**DAL5 Allantoate permease, Saccharomyces cerevisiae**

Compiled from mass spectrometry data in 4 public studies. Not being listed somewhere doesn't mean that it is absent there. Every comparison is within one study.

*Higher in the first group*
Saccharomyces cerevisiae chemostat cultures at dilution rate 0.2 per hour; nitrogen limitation (C/N 30) vs carbon limitation: 93× (n=2)
Saccharomyces cerevisiae chemostat cultures at dilution rate 0.2 per hour; nitrogen limitation (C/N 50) vs carbon limitation: 120× (n=2)
Saccharomyces cerevisiae chemostat cultures at dilution rate 0.2 per hour; nitrogen limitation (C/N 115) vs carbon limitation: 130× (n=2)

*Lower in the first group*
Saccharomyces cerevisiae BY4741 yeast cells; spe1 deletion vs wild type, both under 6 h nitrogen starvation: 1.5× (n=4)
Saccharomyces cerevisiae W303-derived yeast cells; atg13 deletion vs wild type, both under nitrogen starvation: 2× (n=3)
Saccharomyces cerevisiae W303-derived yeast cells; atg13 pho81 double deletion vs wild type, both under nitrogen starvation: 1.6× (n=3)

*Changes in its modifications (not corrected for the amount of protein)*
S12 phosphorylation (P15365): Saccharomyces cerevisiae cells grown in synthetic dextrose complete medium; rim15 deletion vs wild type, both treated with rapamycin for 1 h: 2.3× lower (n=3)
S22 phosphorylation (P15365): Saccharomyces cerevisiae cells grown in synthetic dextrose complete medium; rapamycin for 1 h vs untreated, in npr1 deletion cells: 4.3× higher (n=3)
S42 phosphorylation (P15365): Saccharomyces cerevisiae cells grown in synthetic dextrose complete medium; rapamycin for 1 h vs untreated, in npr1 deletion cells: 5.1× higher (n=3)